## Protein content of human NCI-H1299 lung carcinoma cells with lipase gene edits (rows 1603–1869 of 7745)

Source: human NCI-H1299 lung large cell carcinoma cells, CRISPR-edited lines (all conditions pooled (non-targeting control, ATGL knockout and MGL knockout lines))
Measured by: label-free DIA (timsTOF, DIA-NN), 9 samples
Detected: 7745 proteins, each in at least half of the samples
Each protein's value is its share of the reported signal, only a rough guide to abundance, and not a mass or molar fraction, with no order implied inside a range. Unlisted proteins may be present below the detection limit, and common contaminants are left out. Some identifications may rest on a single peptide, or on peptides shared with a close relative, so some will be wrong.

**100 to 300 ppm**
symbol	accession	description
AKT1	P31749	RAC-alpha serine/threonine-protein kinase
ALDH7A1	P49419	Alpha-aminoadipic semialdehyde dehydrogenase
ATAD1	Q8NBU5	Outer mitochondrial transmembrane helix translocase
BTAF1	O14981	TATA-binding protein-associated factor 172
C11orf54	Q9H0W9	Ester hydrolase C11orf54
CDK9	P50750	Cyclin-dependent kinase 9
CEPT1	Q9Y6K0	Choline/ethanolaminephosphotransferase 1
CHD1	O14646	Chromodomain-helicase-DNA-binding protein 1
CHMP1B	Q7LBR1	Charged multivesicular body protein 1b
COASY	Q13057	Bifunctional coenzyme A synthase
CPVL	Q9H3G5	Probable serine carboxypeptidase CPVL
CSNK2A1	P68400	Casein kinase II subunit alpha
CTSB	P07858	Cathepsin B
DCPS	Q96C86	m7GpppX diphosphatase
DHCR7	Q9UBM7	7-dehydrocholesterol reductase
DIABLO	Q9NR28	Diablo IAP-binding mitochondrial protein
DPP9	Q86TI2	Dipeptidyl peptidase 9
ECI2	O75521	Enoyl-CoA delta isomerase 2
ERAP1	Q9NZ08	Endoplasmic reticulum aminopeptidase 1
EXOSC3	Q9NQT5	Exosome complex component RRP40
FAM162A	Q96A26	Protein FAM162A
GBF1	Q92538	Golgi-specific brefeldin A-resistance guanine nucleotide exchange factor 1
GGCT	O75223	Gamma-glutamylcyclotransferase
GSPT1	P15170	Eukaryotic peptide chain release factor GTP-binding subunit ERF3A
HBS1L	Q9Y450	HBS1-like protein
HCCS	P53701	Holocytochrome c-type synthase
HNRNPLL	Q8WVV9	Heterogeneous nuclear ribonucleoprotein L-like
HSD17B11	Q8NBQ5	Estradiol 17-beta-dehydrogenase 11
IDH3A	P50213	Isocitrate dehydrogenase [NAD] subunit alpha, mitochondrial
IDI1	Q13907	Isopentenyl-diphosphate Delta-isomerase 1
ILKAP	Q9H0C8	Integrin-linked kinase-associated serine/threonine phosphatase 2C
LAMC1	P11047	Laminin subunit gamma-1
LANCL1	O43813	Glutathione S-transferase LANCL1
LIMA1	Q9UHB6	LIM domain and actin-binding protein 1
MAP1LC3B2/MAP1LC3B	A6NCE7	Microtubule-associated protein 1 light chain 3 beta 2
MEA1	Q16626	Male-enhanced antigen 1
MRPL13	Q9BYD1	Large ribosomal subunit protein uL13m
MRPL44	Q9H9J2	Large ribosomal subunit protein mL44
MRPL50	Q8N5N7	Large ribosomal subunit protein mL50
MRPL53	Q96EL3	Large ribosomal subunit protein mL53
MSH2	P43246	DNA mismatch repair protein Msh2
NAE1	Q13564	NEDD8-activating enzyme E1 regulatory subunit
NCBP1	Q09161	Nuclear cap-binding protein subunit 1
NDUFB3	O43676	NADH dehydrogenase [ubiquinone] 1 beta subcomplex subunit 3
NELFA	Q9H3P2	Negative elongation factor A
NFYB	P25208	Nuclear transcription factor Y subunit beta
NSMCE2	Q96MF7	E3 SUMO-protein ligase NSE2
NUP205	Q92621	Nuclear pore complex protein Nup205
OGT	O15294	UDP-N-acetylglucosamine--peptide N-acetylglucosaminyltransferase 110 kDa subunit
PAPOLA	P51003	Poly(A) polymerase alpha
PCNP	Q8WW12	PEST proteolytic signal-containing nuclear protein
PDCD4	Q53EL6	Programmed cell death protein 4
PFKL	P17858	ATP-dependent 6-phosphofructokinase, liver type
PGM3	O95394	Phosphoacetylglucosamine mutase
PHF5A	Q7RTV0	PHD finger-like domain-containing protein 5A
PNP	P00491	Purine nucleoside phosphorylase
POP7	O75817	Ribonuclease P protein subunit p20
PPP1CB	P62140	Serine/threonine-protein phosphatase PP1-beta catalytic subunit
PPP3CA	Q08209	Protein phosphatase 3 catalytic subunit alpha
PSME2	Q9UL46	Proteasome activator complex subunit 2
RAB21	Q9UL25	Ras-related protein Rab-21
RAB35	Q15286	Ras-related protein Rab-35
RABIF	P47224	Guanine nucleotide exchange factor MSS4
RAP2C	Q9Y3L5	Ras-related protein Rap-2c
RIOX1	Q9H6W3	Ribosomal oxygenase 1
RPS27L	Q71UM5	Ribosomal protein eS27-like
RRAS	P10301	Ras-related protein R-Ras
SEC63	Q9UGP8	Translocation protein SEC63 homolog
SLX9	Q9NSI2	Ribosome biogenesis protein SLX9 homolog
SNX12	Q9UMY4	Sorting nexin-12
SPDL1	Q96EA4	Protein Spindly
SRP54	P61011	Signal recognition particle subunit SRP54
STK4	Q13043	Serine/threonine-protein kinase 4
TAPBP	O15533	Tapasin
TBRG4	Q969Z0	FAST kinase domain-containing protein 4
THOC2	Q8NI27	THO complex subunit 2
TMX3	Q96JJ7	Protein disulfide-isomerase TMX3
TUBB2B	Q9BVA1	Tubulin beta-2B chain
UBE2E2	Q96LR5	Ubiquitin-conjugating enzyme E2 E2
UBE2S	Q16763	Ubiquitin-conjugating enzyme E2 S
UBE4A	Q14139	Ubiquitin conjugation factor E4 A
WASF2	Q9Y6W5	Actin-binding protein WASF2
WDR36	Q8NI36	WD repeat-containing protein 36
YAP1	P46937	Transcriptional coactivator YAP1
ZFR	Q96KR1	Zinc finger RNA-binding protein
ZNF706	Q9Y5V0	Zinc finger protein 706

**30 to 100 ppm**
gene	accession	name
AAAS	Q9NRG9	Aladin
AARSD1	Q9BTE6	Alanyl-tRNA editing protein Aarsd1
ACO1	P21399	Cytoplasmic aconitate hydratase
ACTR1B	P42025	Beta-centractin
ADAR	P55265	Double-stranded RNA-specific adenosine deaminase
AKR1A1	P14550	Aldo-keto reductase family 1 member A1
AKR7A2	O43488	Aflatoxin B1 aldehyde reductase member 2
AP3M1	Q9Y2T2	AP-3 complex subunit mu-1
APOE	P02649	Apolipoprotein E
APOO	Q9BUR5	MICOS complex subunit MIC26
ARHGEF1	Q92888	Rho guanine nucleotide exchange factor 1
ARPC1A	Q92747	Actin-related protein 2/3 complex subunit 1A
ATP5F1E/ATP5F1EP2	P56381	ATP synthase F(1) complex subunit epsilon, mitochondrial
ATP6V1C1	P21283	V-type proton ATPase subunit C 1
ATXN3	P54252	Ataxin-3
BAIAP2L1	Q9UHR4	BAR/IMD domain-containing adapter protein 2-like 1
BCAS2	O75934	Pre-mRNA-splicing factor SPF27
BRK1	Q8WUW1	Protein BRICK1
BUD23	O43709	18S rRNA (guanine-N(7))-methyltransferase
CAMK2D	Q13557	Calcium/calmodulin-dependent protein kinase type II subunit delta
CARHSP1	Q9Y2V2	Calcium-regulated heat-stable protein 1
CASP8	Q14790	Caspase-8
CBX5	P45973	Chromobox protein homolog 5
CCDC6	Q16204	Coiled-coil domain-containing protein 6
CDKAL1	Q5VV42	Threonylcarbamoyladenosine tRNA methylthiotransferase
CENPN	Q96H22	Centromere protein N
CFAP20	Q9Y6A4	Cilia- and flagella-associated protein 20
CIAO1	O76071	Probable cytosolic iron-sulfur protein assembly protein CIAO1
CMBL	Q96DG6	Carboxymethylenebutenolidase homolog
CMTR1	Q8N1G2	Cap-specific mRNA (nucleoside-2'-O-)-methyltransferase 1
CPSF2	Q9P2I0	Cleavage and polyadenylation specificity factor subunit 2
CPT1A	P50416	Carnitine O-palmitoyltransferase 1, liver isoform
CRIP2	P52943	Cysteine-rich protein 2
CSNK2A2	P19784	Casein kinase II subunit alpha'
CYP51A1	Q16850	Lanosterol 14-alpha demethylase
DLGAP5	Q15398	Disks large-associated protein 5
DNAJC7	Q99615	DnaJ homolog subfamily C member 7
EIF2AK2	P19525	Interferon-induced, double-stranded RNA-activated protein kinase
ELOVL5	Q9NYP7	Very long chain fatty acid elongase 5
EMC1	Q8N766	ER membrane protein complex subunit 1
EMC4	Q5J8M3	ER membrane protein complex subunit 4
EXOSC2	Q13868	Exosome complex component RRP4
EXOSC8	Q96B26	Exosome complex component RRP43
FAM98B	Q52LJ0	Protein FAM98B
GAK	O14976	Cyclin-G-associated kinase
GALNT2	Q10471	Polypeptide N-acetylgalactosaminyltransferase 2
GCSH	P23434	Glycine cleavage system H protein, mitochondrial
GEMIN5	Q8TEQ6	Gem-associated protein 5
GMFB	P60983	Glia maturation factor beta
GNAS	P63092	Guanine nucleotide-binding protein G(s) subunit alpha isoforms short
GNB1	P62873	Guanine nucleotide-binding protein G(I)/G(S)/G(T) subunit beta-1
GOLPH3	Q9H4A6	Golgi phosphoprotein 3
GPKOW	Q92917	G-patch domain and KOW motifs-containing protein
GPX8	Q8TED1	Probable glutathione peroxidase 8
GSTK1	Q9Y2Q3	Glutathione S-transferase kappa 1
GTF2A1	P52655	Transcription initiation factor IIA subunit 1
HEBP2	Q9Y5Z4	Heme-binding protein 2
HMGCS1	Q01581	Hydroxymethylglutaryl-CoA synthase, cytoplasmic
HSD17B4	P51659	Peroxisomal multifunctional enzyme type 2
IFT27	Q9BW83	Intraflagellar transport protein 27 homolog
IVD	P26440	Isovaleryl-CoA dehydrogenase, mitochondrial
KIF4A	O95239	Chromosome-associated kinesin KIF4A
KNSTRN	Q9Y448	Small kinetochore-associated protein
KPNA3	O00505	Importin subunit alpha-4
LAMP1	P11279	Lysosome-associated membrane glycoprotein 1
LAMTOR1	Q6IAA8	Ragulator complex protein LAMTOR1
LBR	Q14739	Delta(14)-sterol reductase LBR
LGALS3	P17931	Galectin-3
LSM2	Q9Y333	U6 snRNA-associated Sm-like protein LSm2
LUC7L	Q9NQ29	Putative RNA-binding protein Luc7-like 1
MCRIP1	C9JLW8	Mapk-regulated corepressor-interacting protein 1
METAP1	P53582	Methionine aminopeptidase 1
MLEC	Q14165	Malectin
MON2	Q7Z3U7	Protein MON2 homolog
MRPL16	Q9NX20	Large ribosomal subunit protein uL16m
MRPL23	Q16540	Large ribosomal subunit protein uL23m
MRPL24	Q96A35	Large ribosomal subunit protein uL24m
MRPL45	Q9BRJ2	Large ribosomal subunit protein mL45
MRPL46	Q9H2W6	Large ribosomal subunit protein mL46
MRPL9	Q9BYD2	Large ribosomal subunit protein bL9m
MRPS11	P82912	Small ribosomal subunit protein uS11m
MRPS12	O15235	Small ribosomal subunit protein uS12m
MRPS22	P82650	Small ribosomal subunit protein mS22
MSI2	Q96DH6	RNA-binding protein Musashi homolog 2
MVB12A	Q96EY5	Multivesicular body subunit 12A
MVD	P53602	Diphosphomevalonate decarboxylase
MYCBP	Q99417	c-Myc-binding protein
MYO1B	O43795	Unconventional myosin-Ib
NCBP2	P52298	Nuclear cap-binding protein subunit 2
NDUFA10	O95299	NADH dehydrogenase [ubiquinone] 1 alpha subcomplex subunit 10, mitochondrial
NDUFB1	O75438	NADH dehydrogenase [ubiquinone] 1 beta subcomplex subunit 1
NDUFB8	O95169	NADH dehydrogenase [ubiquinone] 1 beta subcomplex subunit 8, mitochondrial
NIFK	Q9BYG3	MKI67 FHA domain-interacting nucleolar phosphoprotein
NIPSNAP1	Q9BPW8	Protein NipSnap homolog 1
NMNAT1	Q9HAN9	Nicotinamide/nicotinic acid mononucleotide adenylyltransferase 1
NOL7	Q9UMY1	U3 small nucleolar RNA-associated protein NOL7
NOP14	P78316	Nucleolar protein 14
NSUN5	Q96P11	28S rRNA (cytosine-C(5))-methyltransferase
NTMT1	Q9BV86	N-terminal Xaa-Pro-Lys N-methyltransferase 1
NUCB1	Q02818	Nucleobindin-1
NUDT2	P50583	Bis(5'-nucleosyl)-tetraphosphatase [asymmetrical]
NUFIP2	Q7Z417	FMR1-interacting protein NUFIP2
NUP107	P57740	Nuclear pore complex protein Nup107
NUP50	Q9UKX7	Nuclear pore complex protein Nup50
NUP98	P52948	Nuclear pore complex protein Nup98-Nup96
OSBPL11	Q9BXB4	Oxysterol-binding protein-related protein 11
OTUD6B	Q8N6M0	Deubiquitinase OTUD6B
OVCA2	Q8WZ82	Esterase OVCA2
PAF1	Q8N7H5	RNA polymerase II-associated factor 1 homolog
PCYT1A	P49585	Choline-phosphate cytidylyltransferase A
PDCD2	Q16342	Programmed cell death protein 2
PDHX	O00330	Pyruvate dehydrogenase protein X component, mitochondrial
PEG10	Q86TG7	Retrotransposon-derived protein PEG10
PIR	O00625	Pirin
PLOD3	O60568	Multifunctional procollagen lysine hydroxylase and glycosyltransferase LH3
PM20D2	Q8IYS1	Xaa-Arg dipeptidase
PMM2	O15305	Phosphomannomutase 2
POLR2B	P30876	DNA-directed RNA polymerase II subunit RPB2
POLR2I	P36954	DNA-directed RNA polymerase II subunit RPB9
PPP1R18	Q6NYC8	Phostensin
PPP4R1	Q8TF05	Serine/threonine-protein phosphatase 4 regulatory subunit 1
PPP6C	O00743	Serine/threonine-protein phosphatase 6 catalytic subunit
PRKAG1	P54619	5'-AMP-activated protein kinase subunit gamma-1
PSMG2	Q969U7	Proteasome assembly chaperone 2
QPCTL	Q9NXS2	Glutaminyl-peptide cyclotransferase-like protein
RAB13	P51153	Ras-related protein Rab-13
RAB32	Q13637	Ras-related protein Rab-32
RABGGTB	P53611	Geranylgeranyl transferase type-2 subunit beta
RAD21	O60216	Double-strand-break repair protein rad21 homolog
RAD23A	P54725	UV excision repair protein RAD23 homolog A
RAD50	Q92878	DNA repair protein RAD50
RANBP6	O60518	Ran-binding protein 6
RAVER1	Q8IY67	Ribonucleoprotein PTB-binding 1
RBM12	Q9NTZ6	RNA-binding protein 12
RER1	O15258	Protein RER1
RFT1	Q96AA3	Man(5)GlcNAc(2)-PP-dolichol translocation protein RFT1
RIPK1	Q13546	Receptor-interacting serine/threonine-protein kinase 1
ROCK2	O75116	Rho-associated protein kinase 2
RRBP1	Q9P2E9	Ribosome-binding protein 1
RRM1	P23921	Ribonucleoside-diphosphate reductase large subunit
SAP30BP	Q9UHR5	SAP30-binding protein
SAR1B	Q9Y6B6	Small COPII coat GTPase SAR1B
SCAF8	Q9UPN6	SR-related and CTD-associated factor 8
SDCBP	O00560	Syntenin-1
SEC16A	O15027	Protein transport protein Sec16A
SETD3	Q86TU7	Actin-histidine N-methyltransferase
SLC25A12	O75746	Electrogenic aspartate/glutamate antiporter SLC25A12, mitochondrial
SLC35A4	L0R6Q1	SLC35A4 upstream open reading frame protein
SMARCB1	Q12824	SWI/SNF-related matrix-associated actin-dependent regulator of chromatin subfamily B member 1
SMARCE1	Q969G3	SWI/SNF-related matrix-associated actin-dependent regulator of chromatin subfamily E member 1
SMNDC1	O75940	Survival of motor neuron-related-splicing factor 30
SNX9	Q9Y5X1	Sorting nexin-9
SPCS2	Q15005	Signal peptidase complex subunit 2
SQOR	Q9Y6N5	Sulfide:quinone oxidoreductase, mitochondrial
SRPRA	P08240	Signal recognition particle receptor subunit alpha
SRSF5	Q13243	Serine/arginine-rich splicing factor 5
STUB1	Q9UNE7	E3 ubiquitin-protein ligase CHIP
SUCLG2	Q96I99	Succinate--CoA ligase [GDP-forming] subunit beta, mitochondrial
SUPT4H1	P63272	Transcription elongation factor SPT4
SYAP1	Q96A49	Synapse-associated protein 1
TATDN1	Q6P1N9	Deoxyribonuclease TATDN1
TAX1BP3	O14907	Tax1-binding protein 3
TBCD	Q9BTW9	Tubulin-specific chaperone D
TMEM43	Q9BTV4	Transmembrane protein 43
TMEM70	Q9BUB7	Transmembrane protein 70, mitochondrial
TMOD3	Q9NYL9	Tropomodulin-3
TOR1AIP1	Q5JTV8	Torsin-1A-interacting protein 1
TRIP12	Q14669	E3 ubiquitin-protein ligase TRIP12
TXLNG	Q9NUQ3	Gamma-taxilin
UBQLN2	Q9UHD9	Ubiquilin-2
UCK2	Q9BZX2	Uridine-cytidine kinase 2
UQCC2	Q9BRT2	Ubiquinol-cytochrome c reductase complex assembly factor 2
UQCRH	P07919	Cytochrome b-c1 complex subunit 6, mitochondrial
USP15	Q9Y4E8	Ubiquitin carboxyl-terminal hydrolase 15
UTP18	Q9Y5J1	U3 small nucleolar RNA-associated protein 18 homolog
WASHC5	Q12768	WASH complex subunit 5
WDR33	Q9C0J8	pre-mRNA 3' end processing protein WDR33
WFS1	O76024	Wolframin
XPNPEP1	Q9NQW7	Xaa-Pro aminopeptidase 1
ZC3H15	Q8WU90	Zinc finger CCCH domain-containing protein 15
ZC3HAV1	Q7Z2W4	Zinc finger CCCH-type antiviral protein 1